Rpap1 (RNA polymerase II-associated protein 1) in Mus musculus [Q80TE0]

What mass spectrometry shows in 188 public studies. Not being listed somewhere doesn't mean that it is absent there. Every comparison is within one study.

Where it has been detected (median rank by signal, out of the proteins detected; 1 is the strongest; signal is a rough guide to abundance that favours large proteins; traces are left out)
  thoracic aorta  no. 640 of 7900 (1 study)
  MH22a cells  no. 1400 of 6300 (1 study)
  GT1-7 cells  no. 1400 of 4200 (1 study)
  gastruloids  no. 1600 of 5000 (1 study)
  C2C12 myotubes  no. 1400 of 3600 (1 study)
  blastocyst  no. 1700 of 5200 (2 studies, 620 to 2800)
  embryo head  no. 2100 of 7400 (1 study)
  neocortex  no. 1900 of 5100 (1 study)
  MIN6 cells  no. 2400 of 8300 (1 study)
  late 2-cell embryo  no. 1900 of 5200 (2 studies, 620 to 3100)
  neural stem cells  no. 2200 of 6200 (2 studies, 1900 to 2400)
  pancreas  no. 1900 of 4800 (2 studies, 1700 to 2100)
  somites  no. 2400 of 7500 (1 study)
  bone marrow inflammatory monocytes  no. 2300 of 6700 (1 study)
  late 1-cell embryo  no. 2000 of 5200 (2 studies, 510 to 3600)
  lung tumor  no. 2100 of 5500 (1 study)
  embryonic stem cells  no. 2000 of 5100 (22 studies, middle half 1500 to 2400)
  anterior presomitic mesoderm  no. 2500 of 7500 (1 study)
  B16-F10 cells  no. 2500 of 7400 (1 study)
  oocytes  no. 1800 of 3800 (2 studies, 23 to 3600)
  retinal progenitor cells  no. 2100 of 4700 (1 study)
  intestinal crypts  no. 1900 of 4100 (1 study)
  head  no. 2400 of 5800 (1 study)
  Th2 cells  no. 2700 of 7200 (2 studies, 2400 to 3000)
  posterior presomitic mesoderm  no. 2800 of 7400 (1 study)
  testis  no. 2800 of 7800 (4 studies, 1600 to 6600)
  activated CD4+ T cells  no. 2200 of 4600 (2 studies, 2100 to 2400)
  Ba/F3 cells  no. 2400 of 5300 (2 studies, 2200 to 2500)
  spleen B cells  no. 2500 of 5900 (2 studies, 1400 to 3700)
  T cells  no. 2600 of 6100 (3 studies, 1700 to 3900)
  cortico-hippocampal neurons  no. 2000 of 3800 (1 study)
  cytotoxic T cells  no. 2700 of 6600 (5 studies, 2300 to 3300)
  spermatocytes  no. 2800 of 7000 (1 study)
  activated B cells  no. 3000 of 7800 (2 studies, 2700 to 3300)
  spermatogonia  no. 2600 of 5900 (2 studies, 2400 to 2900)
  embryo  no. 2600 of 5400 (2 studies, 2300 to 2800)
  B cells  no. 2900 of 6800 (2 studies, 2300 to 3500)
  embryonic cerebral cortex  no. 2800 of 6200 (2 studies, 700 to 4800)
  primary myoblasts  no. 2800 of 6000 (1 study)
  gonadal white adipocytes  no. 3200 of 7600 (1 study)
  intestinal organoids  no. 2500 of 4600 (1 study)
  round spermatids  no. 3000 of 6100 (2 studies, 2800 to 3200)
  induced regulatory T cells  no. 2400 of 3800 (1 study)
  embryonic fibroblasts  no. 3300 of 6600 (12 studies, middle half 2600 to 3900)
  spleen  no. 3700 of 8300 (5 studies, 1100 to 5700)
  lung adenocarcinoma cells  no. 3100 of 5500 (1 study)
  blood progenitor cells  no. 3800 of 8300 (1 study)
  cardiac outflow tract  no. 3300 of 6200 (1 study)
  immortalized macrophages  no. 3000 of 4900 (1 study)
  neuroblastoma tumor  no. 3900 of 8200 (2 studies, 3800 to 4000)
  naive CD4+ T cells  no. 2600 of 3800 (1 study)
  fibroblasts  no. 3800 of 7900 (1 study)
  kidney tubules  no. 3400 of 6100 (2 studies, 3200 to 3600)
  mIMCD-3 cells  no. 3100 of 5100 (2 studies, 3000 to 3200)
  liver  no. 3500 of 6400 (12 studies, middle half 2500 to 4100)
  lymph node T cells  no. 3600 of 7000 (1 study)
  heart  no. 3400 of 6200 (2 studies, 3400 to 3500)
  MutuDC cells  no. 3600 of 6400 (1 study)
  CD8+ T cells  no. 3700 of 6800 (11 studies, middle half 3500 to 3900)
  kidney  no. 4200 of 8700 (2 studies, 4100 to 4200)
  B16 cells  no. 3400 of 5600 (1 study)
  muscle stem cells  no. 3800 of 6900 (1 study)
  AML cells  no. 3500 of 5600 (1 study)
  Hoxb8 progenitor cells  no. 3200 of 4800 (1 study)
  immortalized bone marrow-derived macrophages  no. 3300 of 5100 (3 studies, 3100 to 3800)
  LM3 cells  no. 3600 of 5800 (1 study)
  intestinal epithelial cells  no. 4000 of 7300 (1 study)
  podocytes  no. 4100 of 7400 (1 study)
  activated splenocytes  no. 3400 of 5000 (1 study)
  colon epithelial cells  no. 3800 of 6200 (2 studies, 2700 to 4900)
  pluripotent stem cells  no. 4000 of 7000 (1 study)
  BV-2 cells  no. 4100 of 7100 (2 studies, 3400 to 4800)
  NIH-3T3 cells  no. 4000 of 6800 (3 studies, 3800 to 4300)
  CD4+ T cells  no. 4100 of 7100 (6 studies, 2900 to 5200)
  pericytes  no. 3400 of 5000 (1 study)
  cerebral cortex  no. 4500 of 8600 (1 study)
  cardiomyocytes  no. 3600 of 5500 (1 study)
  bone marrow-derived macrophages  no. 4100 of 7200 (2 studies, 4000 to 4300)
  glomeruli  no. 4800 of 9700 (1 study)
  retina  no. 4300 of 7300 (1 study)
  mini-oocytes  no. 3900 of 6000 (1 study)
  hippocampal neurons  no. 4500 of 8000 (1 study)
  CGR8 cells  no. 3900 of 6000 (1 study)
  striatum  no. 4300 of 7000 (2 studies, 3600 to 5000)
  spinal cord stem cell cultures  no. 4500 of 7700 (1 study)
  spinal cord macrophages  no. 4800 of 8400 (1 study)
  C2C12 cells  no. 4500 of 7200 (1 study)
  thalamus  no. 4900 of 8800 (1 study)
  E0771 cells  no. 4100 of 6000 (1 study)
  thymus  no. 4800 of 8000 (1 study)
  brain  no. 4800 of 8000 (4 studies, 3900 to 5400)
  ML-1 cells  no. 4500 of 7000 (1 study)
  hippocampus  no. 4700 of 7300 (3 studies, 2700 to 5100)
  cortical neurons  no. 4800 of 7700 (2 studies, 4000 to 5700)
  mast cells  no. 4500 of 6600 (1 study)
  primary neurons  no. 5500 of 9200 (1 study)
  colon  no. 5600 of 9400 (2 studies, 5500 to 5800)
  IMG microglial cells  no. 5300 of 8100 (1 study)
  ovary  no. 5300 of 7900 (1 study)

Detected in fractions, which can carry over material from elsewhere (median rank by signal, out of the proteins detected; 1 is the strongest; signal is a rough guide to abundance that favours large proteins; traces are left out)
  brain, extracellular vesicles  no. 270 of 3700 (1 study)
  embryonic stem cells, nucleus  no. 1100 of 4200 (1 study)
  bone marrow, cytoplasm  no. 2200 of 7300 (1 study)

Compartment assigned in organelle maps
  cytoplasm (UniProt gives nucleus)  liver

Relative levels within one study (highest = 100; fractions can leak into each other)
  sciatic nerve 100, paw skin 30, dorsal root ganglion 10, dorsal spinal cord 9

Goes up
  LPS + IL-4 stimulation vs naive, in primary B cells from mouse lymph nodes, activated in culture: 2.2-fold (n=3)
  anti-CD40 + IL-4 (40 h) vs naive, in B cells purified from lymph nodes of adult C57BL/6 mice: 2.5-fold (n=3)
  anti-IgM (40 h) vs naive, in B cells purified from lymph nodes of adult C57BL/6 mice: 1.8-fold (n=3)
  anti-IgM + anti-CD40 (40 h) vs naive, in B cells purified from lymph nodes of adult C57BL/6 mice: 2.1-fold (n=3)
  anti-IgM + anti-CD40 + IL-4 (40 h) vs naive, in B cells purified from lymph nodes of adult C57BL/6 mice: 2.5-fold (n=3)
  anti-IgM + IL-4 (40 h) vs naive, in B cells purified from lymph nodes of adult C57BL/6 mice: 2.9-fold (n=3)
  CD3/CD28 stimulation for 48 h vs not stimulated, Foxk1 knockout, in CD8+ T cells from wild-type mice: 2-fold (n=4)
  wild-type Citrobacter rodentium infection vs uninfected, in intestinal epithelial cells isolated from the colon of mice: 1.3-fold (n=2)

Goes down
  CYLD-deficient vs wild-type, day 3 of reprogramming, in mouse embryonic fibroblasts and early iPSC colonies during reprogramming with Yamanaka factors: 2.4-fold (n=3)
  CYLD-deficient vs wild-type, day 4 of reprogramming, in mouse embryonic fibroblasts and early iPSC colonies during reprogramming with Yamanaka factors: 2.4-fold (n=3)
  48 h vs 0 h, in mouse embryonic stem cell-derived gastruloids: 1.6-fold (n=3)
  96 h vs 0 h, in mouse embryonic stem cell-derived gastruloids: 1.5-fold (n=3)
  transfected Kdo2-lipid A (1 ng/mL, 24 h) vs untreated, in immortalized bone-marrow-derived macrophages from mice: 2.7-fold (n=3)
  Pam3CSK4 priming then transfected Kdo2-lipid A vs untreated, in immortalized bone-marrow-derived macrophages from mice: 2.4-fold (n=3)
  Pam3CSK4 priming then transfected lipid IVa vs untreated, in immortalized bone-marrow-derived macrophages from mice: 2.3-fold (n=3)
  postnatal day 5 vs day 2, in oocytes isolated from mouse ovaries: 2-fold (n=6)

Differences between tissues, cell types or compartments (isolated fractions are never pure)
  BFP-positive vs reporter-negative cells, in FACS-sorted cells from mouse embryonic stem cell-derived gastruloids: 1.5-fold higher (n=3)
  lung vs liver, in Mus musculus membranes: 2.9-fold lower (n=3)

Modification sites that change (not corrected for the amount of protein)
  S266 phosphorylation (Q80TE0): JAK2 V617F vs wild-type JAK2, both untreated, in mouse Ba/F3 pro-B cells expressing JAK2: quantified only in V617F untreated (n=4)
  S266 phosphorylation (Q80TE0): EPO vs untreated, wild-type JAK2, in mouse Ba/F3 pro-B cells expressing JAK2: quantified only in WT EPO (n=4)
  S266 phosphorylation (Q80TE0): ruxolitinib and EPO vs EPO alone, wild-type JAK2, in mouse Ba/F3 pro-B cells expressing JAK2: quantified only in WT EPO (n=4)